**Host proteins co-purifying with HA-tagged SARS-CoV-2 ORF3a in human A549 lung cells**

Human A549 lung adenocarcinoma cells were transduced with a lentivirus expressing the SARS-CoV-2 accessory protein ORF3a fused to an HA tag. ORF3a was pulled down with anti-HA beads and compared with pull-downs of unrelated HA-tagged control proteins. ORF3a is a multi-pass membrane protein that forms ion channels and sits on late endosomes and lysosomes.

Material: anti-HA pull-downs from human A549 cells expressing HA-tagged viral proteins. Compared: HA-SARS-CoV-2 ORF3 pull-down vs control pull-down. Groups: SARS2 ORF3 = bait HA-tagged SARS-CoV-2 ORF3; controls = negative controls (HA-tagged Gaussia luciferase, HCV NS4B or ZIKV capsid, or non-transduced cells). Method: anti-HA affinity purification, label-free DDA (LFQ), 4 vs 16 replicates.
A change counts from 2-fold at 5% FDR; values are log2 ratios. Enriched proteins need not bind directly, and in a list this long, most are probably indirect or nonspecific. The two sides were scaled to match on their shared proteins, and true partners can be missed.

Of 2529 proteins compared, 305 were enriched.

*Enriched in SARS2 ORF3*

| symbol | name | log2 ratio | same direction in |
| --- | --- | --- | --- |
| CLCC1 | Chloride channel CLIC-like protein 1 | +8.5 | 4/4 |
| VPS39 | Vam6/Vps39-like protein | +6.9 | 4/4 |
| CA12 | Carbonic anhydrase 12 | +5.3 | 4/4 |
| HLA-A | HLA class I histocompatibility antigen, A alpha chain | +5.2 | 4/4 |
| CD44 | CD44 antigen | +4.8 | 4/4 |
| CLU | Clusterin | +4.7 | 4/4 |
| TSKU | Tsukushi | +4.7 | 4/4 |
| TBL2 | Transducin beta-like protein 2 | +4.7 | 4/4 |
| TMEM59 | Transmembrane protein 59 | +4.7 | 4/4 |
| ITM2B | Integral membrane protein 2B | +4.4 | 4/4 |
| MYOF | Myoferlin | +4.2 | 4/4 |
| PTPRS | Receptor-type tyrosine-protein phosphatase S | +4.1 | 4/4 |
| NRP2 | Neuropilin-2 | +4.0 | 4/4 |
| PREB | Guanine nucleotide-exchange factor SEC12 | +3.9 | 4/4 |
| EPHA2 | Ephrin type-A receptor 2 | +3.9 | 4/4 |
| CPD | Carboxypeptidase D | +3.8 | 4/4 |
| TMEM106B | Transmembrane protein 106B | +3.7 | 4/4 |
| HLA-C | HLA class I histocompatibility antigen, C alpha chain | +3.7 | 4/4 |
| SLC20A1 | Sodium-dependent phosphate transporter 1 | +3.7 | 4/4 |
| ABCC3 | ATP-binding cassette sub-family C member 3 | +3.6 | 4/4 |
| AMIGO2 | Amphoterin-induced protein 2 | +3.5 | 4/4 |
| PFN1 | Profilin-1 | +3.5 | 4/4 |
| PTPRF | Receptor-type tyrosine-protein phosphatase F | +3.5 | 4/4 |
| GPI | Glucose-6-phosphate isomerase | +3.4 | 4/4 |
| SLC12A2 | Solute carrier family 12 member 2 | +3.4 | 4/4 |
| TFRC | Transferrin receptor protein 1 | +3.4 | 4/4 |
| SLC7A5 | Large neutral amino acids transporter small subunit 1 | +3.3 | 4/4 |
| AKR1A1 | Aldo-keto reductase family 1 member A1 | +3.3 | 4/4 |
| AKR1B1 | Aldo-keto reductase family 1 member B1 | +3.3 | 4/4 |
| MGST1 | Microsomal glutathione S-transferase 1 | +3.3 | 4/4 |
| FKBP1A | Peptidyl-prolyl cis-trans isomerase FKBP1A | +3.3 | 4/4 |
| AKR1B10 | Aldo-keto reductase family 1 member B10 | +3.3 | 4/4 |
| ABCC2 | ATP-binding cassette sub-family C member 2 | +3.2 | 4/4 |
| RNF149 | E3 ubiquitin-protein ligase RNF149 | +3.2 | 4/4 |
| RNF19A | E3 ubiquitin-protein ligase RNF19A | +3.2 | 4/4 |
| ITGB1 | Integrin beta-1 | +3.2 | 4/4 |
| SLC4A7 | Sodium bicarbonate cotransporter 3 | +3.2 | 4/4 |
| ALDH3B1 | Aldehyde dehydrogenase family 3 member B1 | +3.1 | 4/4 |
| ENO1 | Alpha-enolase | +3.1 | 4/4 |
| MIF | Macrophage migration inhibitory factor | +3.1 | 3/3 |
| MYRF | Myelin regulatory factor | +3.1 | 4/4 |
| LGR4 | Leucine-rich repeat-containing G-protein coupled receptor 4 | +3.1 | 4/4 |
| TNFRSF10B | Tumor necrosis factor receptor superfamily member 10B | +3.1 | 4/4 |
| RAB5C | Ras-related protein Rab-5C | +3.1 | 4/4 |
| ABCC4 | ATP-binding cassette sub-family C member 4 | +3.0 | 4/4 |
| RAB11B | Ras-related protein Rab-11B | +3.0 | 4/4 |
| ADAM10 | Disintegrin and metalloproteinase domain-containing protein 10 | +3.0 | 4/4 |
| RAB10 | Ras-related protein Rab-10 | +3.0 | 4/4 |
| RAB2A | Ras-related protein Rab-2A | +3.0 | 4/4 |
| NDFIP1 | NEDD4 family-interacting protein 1 | +3.0 | 4/4 |
| STX4 | Syntaxin-4 | +3.0 | 4/4 |
| SCD | Stearoyl-CoA desaturase | +3.0 | 4/4 |
| ATP1B1 | Sodium/potassium-transporting ATPase subunit beta-1 | +3.0 | 4/4 |
| SNX17 | Sorting nexin-17 | +2.9 | 4/4 |
| RAB6A | Ras-related protein Rab-6A | +2.9 | 4/4 |
| LDHB | L-lactate dehydrogenase B chain | +2.9 | 4/4 |
| LDHA | L-lactate dehydrogenase A chain | +2.9 | 4/4 |
| ABCC1 | Multidrug resistance-associated protein 1 | +2.9 | 4/4 |
| TGFBR2 | TGF-beta receptor type-2 | +2.8 | 4/4 |
| SQSTM1 | Sequestosome-1 | +2.8 | 4/4 |
| FKBP8 | Peptidyl-prolyl cis-trans isomerase FKBP8 | +2.8 | 4/4 |
| RAB7A | Ras-related protein Rab-7a | +2.8 | 4/4 |
| APP | Amyloid-beta precursor protein | +2.8 | 4/4 |
| STUB1 | E3 ubiquitin-protein ligase CHIP | +2.8 | 4/4 |
| HMOX1 | Heme oxygenase 1 | +2.8 | 4/4 |
| GAPDH | Glyceraldehyde-3-phosphate dehydrogenase | +2.8 | 4/4 |
| ANXA5 | Annexin A5 | +2.8 | 4/4 |
| NQO1 | NAD(P)H dehydrogenase [quinone] 1 | +2.7 | 4/4 |
| SLC3A2 | Amino acid transporter heavy chain SLC3A2 | +2.7 | 4/4 |
| RHBDF2 | Inactive rhomboid protein 2 | +2.7 | 4/4 |
| MET | Hepatocyte growth factor receptor | +2.7 | 4/4 |
| ATP2B1 | Plasma membrane calcium-transporting ATPase 1 | +2.7 | 4/4 |
| LRP10 | Low-density lipoprotein receptor-related protein 10 | +2.7 | 4/4 |
| PGK1 | Phosphoglycerate kinase 1 | +2.7 | 4/4 |
| OSMR | Oncostatin-M-specific receptor subunit beta | +2.7 | 4/4 |
| ALDH3A1 | Aldehyde dehydrogenase, dimeric NADP-preferring | +2.7 | 4/4 |
| JAK1 | Tyrosine-protein kinase JAK1 | +2.6 | 4/4 |
| RAB18 | Ras-related protein Rab-18 | +2.6 | 4/4 |
| APMAP | Adipocyte plasma membrane-associated protein | +2.6 | 4/4 |
| RAB34 | Ras-related protein Rab-34 | +2.6 | 4/4 |
| RPS27A/UBB/UBC | Ubiquitin-ribosomal protein eS31 fusion protein | +2.6 | 4/4 |
| EIF4H | Eukaryotic translation initiation factor 4H | +2.6 | 4/4 |
| TPI1 | Triosephosphate isomerase | +2.6 | 4/4 |
| SLC12A4 | Solute carrier family 12 member 4 | +2.6 | 4/4 |
| ITPRIP | Inositol 1,4,5-trisphosphate receptor-interacting protein | +2.5 | 4/4 |
| TNFRSF1A | Tumor necrosis factor receptor superfamily member 1A | +2.5 | 4/4 |
| EPHX1 | Epoxide hydrolase 1 | +2.5 | 4/4 |
| GSTP1 | Glutathione S-transferase P | +2.5 | 4/4 |
| SLC1A5 | Neutral amino acid transporter B(0) | +2.5 | 4/4 |
| RAB1A | Ras-related protein Rab-1A | +2.5 | 4/4 |
| UCHL1 | Ubiquitin carboxyl-terminal hydrolase isozyme L1 | +2.5 | 4/4 |
| PPIA | Peptidyl-prolyl cis-trans isomerase A | +2.5 | 4/4 |
| NOTCH3 | Neurogenic locus notch homolog protein 3 | +2.5 | 4/4 |
| CAV2 | Caveolin-2 | +2.4 | 4/4 |
| ATIC | Bifunctional purine biosynthesis protein ATIC | +2.4 | 4/4 |
| NAPA | Alpha-soluble NSF attachment protein | +2.4 | 4/4 |
| FADS1 | Acyl-CoA (8-3)-desaturase | +2.4 | 4/4 |
| CBR1 | Carbonyl reductase [NADPH] 1 | +2.4 | 4/4 |
| B2M | Beta-2-microglobulin | +2.4 | 4/4 |
| STXBP3 | Syntaxin-binding protein 3 | +2.4 | 4/4 |
| ARHGDIA | Rho GDP-dissociation inhibitor 1 | +2.4 | 4/4 |
| KIDINS220 | Kinase D-interacting substrate of 220 kDa | +2.4 | 4/4 |
| SNX3 | Sorting nexin-3 | +2.4 | 4/4 |
| FGFR4 | Fibroblast growth factor receptor 4 | +2.3 | 4/4 |
| ANTXR1 | Anthrax toxin receptor 1 | +2.3 | 4/4 |
| AXL | Tyrosine-protein kinase receptor UFO | +2.3 | 4/4 |
| NRP1 | Neuropilin-1 | +2.3 | 4/4 |
| PPA1 | Inorganic pyrophosphatase | +2.3 | 4/4 |
| MDH1 | Malate dehydrogenase, cytoplasmic | +2.3 | 4/4 |
| PTPRM | Receptor-type tyrosine-protein phosphatase mu | +2.3 | 4/4 |
| ATP1A1 | Sodium/potassium-transporting ATPase subunit alpha-1 | +2.3 | 4/4 |
| DHCR7 | 7-dehydrocholesterol reductase | +2.3 | 4/4 |
| MLF2 | Myeloid leukemia factor 2 | +2.2 | 4/4 |
| SEC61B | Protein transport protein Sec61 subunit beta | +2.2 | 4/4 |
| TAX1BP1 | Tax1-binding protein 1 | +2.2 | 4/4 |
| PTRH2 | Peptidyl-tRNA hydrolase 2, mitochondrial | +2.2 | 4/4 |
| FKBP2 | Peptidyl-prolyl cis-trans isomerase FKBP2 | +2.2 | 4/4 |
| GLRX3 | Glutaredoxin-3 | +2.2 | 4/4 |
| TGFBR1 | TGF-beta receptor type-1 | +2.2 | 4/4 |
| IGF1R | Insulin-like growth factor 1 receptor | +2.2 | 4/4 |
| PLXNB2 | Plexin-B2 | +2.2 | 4/4 |
| EGFR | Epidermal growth factor receptor | +2.1 | 4/4 |
| NEDD4L | E3 ubiquitin-protein ligase NEDD4-like | +2.1 | 4/4 |
| EZR | Ezrin | +2.1 | 4/4 |
| SAR1A | Small COPII coat GTPase SAR1A | +2.1 | 4/4 |
| CANX | Calnexin | +2.1 | 4/4 |
| SNX27 | Sorting nexin-27 | +2.1 | 4/4 |
| RPN1 | Dolichyl-diphosphooligosaccharide--protein glycosyltransferase subunit 1 | +2.1 | 4/4 |
| GJA1 | Gap junction alpha-1 protein | +2.1 | 4/4 |
| ABCB6 | ATP-binding cassette sub-family B member 6 | +2.1 | 4/4 |
| SOAT1 | Sterol O-acyltransferase 1 | +2.1 | 4/4 |
| B4GALT4 | Beta-1,4-galactosyltransferase 4 | +2.1 | 4/4 |
| ITCH | E3 ubiquitin-protein ligase Itchy homolog | +2.1 | 4/4 |
| SLC7A11 | Cystine/glutamate transporter | +2.1 | 4/4 |
| DDOST | Dolichyl-diphosphooligosaccharide--protein glycosyltransferase 48 kDa subunit | +2.1 | 4/4 |
| CNNM2 | Metal transporter CNNM2 | +2.0 | 4/4 |
| PLAU | Urokinase-type plasminogen activator | +2.0 | 4/4 |
| VAMP7 | Vesicle-associated membrane protein 7 | +2.0 | 4/4 |
| TOLLIP | Toll-interacting protein | +2.0 | 4/4 |
| RAB14 | Ras-related protein Rab-14 | +2.0 | 4/4 |
| FADS2 | Acyl-CoA 6-desaturase | +2.0 | 4/4 |
| ACOT7 | Cytosolic acyl coenzyme A thioester hydrolase | +2.0 | 4/4 |
| CARHSP1 | Calcium-regulated heat-stable protein 1 | +2.0 | 4/4 |
| BLVRB | Flavin reductase (NADPH) | +2.0 | 4/4 |
| LRRC59 | Leucine-rich repeat-containing protein 59 | +2.0 | 4/4 |
| NTRK3 | NT-3 growth factor receptor | +2.0 | 4/4 |
| AKR1C3 | Aldo-keto reductase family 1 member C3 | +2.0 | 4/4 |
| TCOF1 | Treacle protein | +1.9 | 4/4 |
| TOR3A | Torsin-3A | +1.9 | 4/4 |
| GNA13 | Guanine nucleotide-binding protein subunit alpha-13 | +1.9 | 4/4 |
| STT3B | Dolichyl-diphosphooligosaccharide--protein glycosyltransferase subunit STT3B | +1.9 | 4/4 |
| PDXK | Pyridoxal kinase | +1.9 | 4/4 |
| ABCG2 | Broad substrate specificity ATP-binding cassette transporter ABCG2 | +1.9 | 4/4 |
| CYBA | Cytochrome b-245 light chain | +1.9 | 4/4 |
| ADSS2 | Adenylosuccinate synthetase isozyme 2 | +1.9 | 4/4 |
| FSCN1 | Fascin | +1.9 | 4/4 |
| RPN2 | Dolichyl-diphosphooligosaccharide--protein glycosyltransferase subunit 2 | +1.9 | 4/4 |
| ANXA1 | Annexin A1 | +1.9 | 4/4 |
| DDX46 | Probable ATP-dependent RNA helicase DDX46 | +1.9 | 4/4 |
| LPGAT1 | Acyl-CoA:lysophosphatidylglycerol acyltransferase 1 | +1.8 | 4/4 |
| TOM1 | Target of Myb1 membrane trafficking protein | +1.8 | 4/4 |
| HSPB1 | Heat shock protein beta-1 | +1.8 | 4/4 |
| RP9 | Retinitis pigmentosa 9 protein | +1.8 | 4/4 |
| AKR1C2 | Aldo-keto reductase family 1 member C2 | +1.8 | 4/4 |
| MEAK7 | MTOR-associated protein MEAK7 | +1.8 | 4/4 |
| AKR1D1 | Aldo-keto reductase family 1 member D1 | +1.8 | 4/4 |
| YWHAZ | 14-3-3 protein zeta/delta | +1.8 | 4/4 |
| RDH10 | Retinol dehydrogenase 10 | +1.8 | 4/4 |
| PGD | 6-phosphogluconate dehydrogenase, decarboxylating | +1.8 | 4/4 |
| ACAT2 | Acetyl-CoA acetyltransferase, cytosolic | +1.7 | 4/4 |
| AKR1C1 | Aldo-keto reductase family 1 member C1 | +1.7 | 4/4 |
| EIF5A/EIF5AL1/EIF5A2 | Eukaryotic translation initiation factor 5A-1 | +1.7 | 4/4 |
| SLC2A1 | Solute carrier family 2, facilitated glucose transporter member 1 | +1.7 | 4/4 |
| DHRS3 | Short-chain dehydrogenase/reductase 3 | +1.7 | 4/4 |
| ARF1/ARF3 | ADP-ribosylation factor 1 | +1.7 | 4/4 |
| CHP1 | Calcineurin B homologous protein 1 | +1.7 | 4/4 |
| PPIB | Peptidyl-prolyl cis-trans isomerase B | +1.7 | 4/4 |
| RRAS | Ras-related protein R-Ras | +1.7 | 4/4 |
| AARS1 | Alanine--tRNA ligase, cytoplasmic | +1.7 | 4/4 |
| ALDH1A1 | Aldehyde dehydrogenase 1A1 | +1.7 | 4/4 |
| ABHD12 | Lysophosphatidylserine lipase ABHD12 | +1.7 | 4/4 |
| HSPA1A/HSPA1B | Heat shock 70 kDa protein 1A | +1.7 | 4/4 |
| HSD17B12 | Very-long-chain 3-oxoacyl-CoA reductase | +1.6 | 4/4 |
| MTHFD1 | C-1-tetrahydrofolate synthase, cytoplasmic | +1.6 | 4/4 |
| ABCA3 | Phospholipid-transporting ATPase ABCA3 | +1.6 | 4/4 |
| HSPA8 | Heat shock cognate 71 kDa protein | +1.6 | 4/4 |
| SDCBP | Syntenin-1 | +1.6 | 4/4 |
| EEF1A1/EEF1A1P5 | Elongation factor 1-alpha 1 | +1.6 | 4/4 |
| HSPH1 | Heat shock protein 105 kDa | +1.6 | 4/4 |
| HSP90AA1 | Heat shock protein HSP 90-alpha | +1.6 | 4/4 |
| YWHAE | 14-3-3 protein epsilon | +1.6 | 4/4 |
| CKAP4 | Cytoskeleton-associated protein 4 | +1.5 | 4/4 |
| CLIC1 | Chloride intracellular channel protein 1 | +1.5 | 4/4 |
| MSN | Moesin | +1.5 | 4/4 |
| PNKD | Probable thioesterase PNKD | +1.5 | 4/4 |
| CFL1 | Cofilin-1 | +1.5 | 4/4 |
| FASN | Fatty acid synthase | +1.5 | 4/4 |
| PRDX6 | Peroxiredoxin-6 | +1.5 | 4/4 |
| CSNK1G3 | Casein kinase I isoform gamma-3 | +1.5 | 4/4 |
| PRDX1 | Peroxiredoxin-1 | +1.4 | 4/4 |
| NAMPT | Nicotinamide phosphoribosyltransferase | +1.4 | 4/4 |
| RER1 | Protein RER1 | +1.4 | 4/4 |
| THEM6 | Protein THEM6 | +1.4 | 4/4 |
| PREP | Prolyl endopeptidase | +1.4 | 4/4 |
| DSTN | Destrin | +1.4 | 4/4 |
| UQCRQ | Cytochrome b-c1 complex subunit 8 | +1.4 | 4/4 |
| PDIA3 | Protein disulfide-isomerase A3 | +1.4 | 4/4 |
| HSPA2 | Heat shock-related 70 kDa protein 2 | +1.4 | 4/4 |
| KLC1 | Kinesin light chain 1 | +1.4 | 4/4 |
| SEC61G | Protein transport protein Sec61 subunit gamma | +1.3 | 4/4 |
| ITGAV | Integrin alpha-V | +1.3 | 4/4 |
| MAN1B1 | Endoplasmic reticulum mannosyl-oligosaccharide 1,2-alpha-mannosidase | +1.3 | 4/4 |
| YWHAQ | 14-3-3 protein theta | +1.3 | 4/4 |
| CPT1A | Carnitine O-palmitoyltransferase 1, liver isoform | +1.3 | 4/4 |
| GRB2 | Growth factor receptor-bound protein 2 | +1.3 | 4/4 |
| SLC16A1 | Monocarboxylate transporter 1 | +1.3 | 4/4 |
| ALDH1B1 | Aldehyde dehydrogenase X, mitochondrial | +1.3 | 4/4 |
| IMPDH2 | Inosine-5'-monophosphate dehydrogenase 2 | +1.3 | 4/4 |
| HSP90AB1 | Heat shock protein HSP 90-beta | +1.3 | 4/4 |
| TMEM33 | Transmembrane protein 33 | +1.3 | 4/4 |
| SPTLC1 | Serine palmitoyltransferase 1 | +1.3 | 4/4 |
| VPS35 | Vacuolar protein sorting-associated protein 35 | +1.3 | 4/4 |
| VPS26A | Vacuolar protein sorting-associated protein 26A | +1.3 | 4/4 |
| EEF1G | Elongation factor 1-gamma | +1.3 | 4/4 |
| ACLY | ATP-citrate synthase | +1.3 | 4/4 |
| SNTB2 | Beta-2-syntrophin | +1.2 | 4/4 |
| HSPA6/HSPA7 | Heat shock 70 kDa protein 6 | +1.2 | 4/4 |
| NDUFA4 | Cytochrome c oxidase subunit NDUFA4 | +1.2 | 4/4 |
| FAF2 | FAS-associated factor 2 | +1.2 | 4/4 |
| PAFAH1B1 | Platelet-activating factor acetylhydrolase IB subunit beta | +1.2 | 4/4 |
| PDIA4 | Protein disulfide-isomerase A4 | +1.2 | 4/4 |
| HTRA1 | Serine protease HTRA1 | +1.2 | 4/4 |
| PFN2 | Profilin-2 | +1.2 | 4/4 |
| YWHAB | 14-3-3 protein beta/alpha | +1.2 | 4/4 |
| DPYSL2 | Dihydropyrimidinase-related protein 2 | +1.1 | 4/4 |
| CSNK1G1 | Casein kinase I isoform gamma-1 | +1.1 | 4/4 |
| SLC25A3 | Solute carrier family 25 member 3 | +1.1 | 4/4 |
| RRP12 | RRP12-like protein | +1.1 | 4/4 |
| ACSL3 | Fatty acid CoA ligase Acsl3 | +1.1 | 4/4 |
| ETFB | Electron transfer flavoprotein subunit beta | +1.1 | 4/4 |
| LBR | Delta(14)-sterol reductase LBR | +1.0 | 4/4 |
| JUP | Junction plakoglobin | +1.0 | 4/4 |

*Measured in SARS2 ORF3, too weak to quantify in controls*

| gene | protein name | replicates detected |
| --- | --- | --- |
| CDH17 | Cadherin-17 | 4/4 |
| ITM2C | Integral membrane protein 2C | 4/4 |
| ALCAM | CD166 antigen | 4/4 |
| MPZL1 | Myelin protein zero-like protein 1 | 4/4 |
| PMEPA1 | Protein TMEPAI | 4/4 |
| SGCE | Epsilon-sarcoglycan | 4/4 |
| ITFG1 | T-cell immunomodulatory protein | 4/4 |
| NCOA4 | Nuclear receptor coactivator 4 | 4/4 |
| RHOA | Transforming protein RhoA | 4/4 |
| SPINT2 | Kunitz-type protease inhibitor 2 | 4/4 |
| SCARB1 | Scavenger receptor class B member 1 | 4/4 |
| SLC4A2 | Anion exchange protein 2 | 4/4 |
| LMAN2 | Vesicular integral-membrane protein VIP36 | 4/4 |
| GCNT3 | Beta-1,3-galactosyl-O-glycosyl-glycoprotein beta-1,6-N-acetylglucosaminyltransferase 3 | 4/4 |
| PCDH9 | Protocadherin-9 | 4/4 |
| DDR1 | Epithelial discoidin domain-containing receptor 1 | 4/4 |
| ADGRG1 | Adhesion G-protein coupled receptor G1 | 4/4 |
| NEO1 | Neogenin | 4/4 |
| NSDHL | Sterol-4-alpha-carboxylate 3-dehydrogenase, decarboxylating | 4/4 |
| NPC1 | NPC intracellular cholesterol transporter 1 | 4/4 |
| TNFSF9 | Tumor necrosis factor ligand superfamily member 9 | 4/4 |
| STEAP3 | Metalloreductase STEAP3 | 4/4 |
| PROCR | Endothelial protein C receptor | 4/4 |
| CYB5A | Cytochrome b5 | 4/4 |
| PI4K2A | Phosphatidylinositol 4-kinase type 2-alpha | 4/4 |
| SLC30A1 | Proton-coupled zinc antiporter SLC30A1 | 4/4 |
| FAM234A | Protein FAM234A | 4/4 |
| TREX1 | Three-prime repair exonuclease 1 | 4/4 |
| LDLR | Low-density lipoprotein receptor | 4/4 |
| CPLX2 | Complexin-2 | 4/4 |
| TMEM30A | Cell cycle control protein 50A | 4/4 |
| MT-ND5 | NADH-ubiquinone oxidoreductase chain 5 | 4/4 |
| NEDD1 | Protein NEDD1 | 4/4 |
| HLA-E | HLA class I histocompatibility antigen, alpha chain E | 4/4 |
| ECE1 | Endothelin-converting enzyme 1 | 4/4 |
| SCAMP1 | Secretory carrier-associated membrane protein 1 | 4/4 |
| CRIM1 | Cysteine-rich motor neuron 1 protein | 4/4 |
| STX6 | Syntaxin-6 | 4/4 |
| ATP8B1 | Phospholipid-transporting ATPase IC | 4/4 |
| CYP51A1 | Lanosterol 14-alpha demethylase | 4/4 |
| SLC38A2 | Sodium-coupled neutral amino acid symporter 2 | 4/4 |
| ZDHHC13 | Palmitoyltransferase ZDHHC13 | 4/4 |
| BMPR2 | Bone morphogenetic protein receptor type-2 | 4/4 |
| FLVCR1 | Choline/ethanolamine transporter FLVCR1 | 4/4 |
| SCAMP2 | Secretory carrier-associated membrane protein 2 | 4/4 |
| ADGRE5 | Adhesion G protein-coupled receptor E5 | 4/4 |
| CD99 | CD99 antigen | 4/4 |
| NOTCH1 | Neurogenic locus notch homolog protein 1 | 4/4 |
| CEMIP2 | Cell surface hyaluronidase CEMIP2 | 4/4 |
| PCDHAC2 | Protocadherin alpha-C2 | 4/4 |
| PSMB1 | Proteasome subunit beta type-1 | 4/4 |
| VAMP3 | Vesicle-associated membrane protein 3 | 4/4 |
| GGT3P/GGT2P | Putative glutathione hydrolase 3 proenzyme | 4/4 |
| CNDP2 | Cytosolic non-specific dipeptidase | 4/4 |
| TOR1A | Torsin-1A | 4/4 |
| ANO6 | Anoctamin-6 | 4/4 |
| ATG9A | Autophagy-related protein 9A | 4/4 |
| STX10 | Syntaxin-10 | 4/4 |
| IL13RA1 | Interleukin-13 receptor subunit alpha-1 | 4/4 |
| PTP4A1 | Protein tyrosine phosphatase type IVA 1 | 4/4 |
| ADAM17 | Disintegrin and metalloproteinase domain-containing protein 17 | 4/4 |
| PTPRA | Receptor-type tyrosine-protein phosphatase alpha | 4/4 |
| FH | Fumarate hydratase, mitochondrial | 4/4 |

VPS39, a subunit of the HOPS complex needed for fusion of late endosomes and autophagosomes with lysosomes, is among the top hits, alongside the ER protein CLCC1. Many cell-surface receptors and transporters such as CD44, EPHA2, TFRC and SLC7A5 are also enriched. Part of this membrane-protein enrichment is seen with other transmembrane viral baits, so not every hit is specific to ORF3a.